**SODA.4, Superoxide dismutase [Mn] 3.1, mitochondrial in Zea mays**

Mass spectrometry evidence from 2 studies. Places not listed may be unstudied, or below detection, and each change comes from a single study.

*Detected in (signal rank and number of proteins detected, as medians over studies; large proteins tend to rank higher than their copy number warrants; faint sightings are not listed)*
• root | no. 800 of 5200 (1 study)
• embryo | no. 600 of 1400 (1 study)
• callus | no. 720 of 1400 (1 study)

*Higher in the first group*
• callus induced in culture from immature zygotic embryos of maize Tuxpeño VS-535 vs immature zygotic embryos of maize Tuxpeño VS-535; callus induced from immature embryo (one month) vs immature embryo: 2.1x (n=3)
• mature zygotic embryos of maize Tuxpeño VS-535 vs immature zygotic embryos of maize Tuxpeño VS-535; mature embryo vs immature embryo: 2.7x (n=3)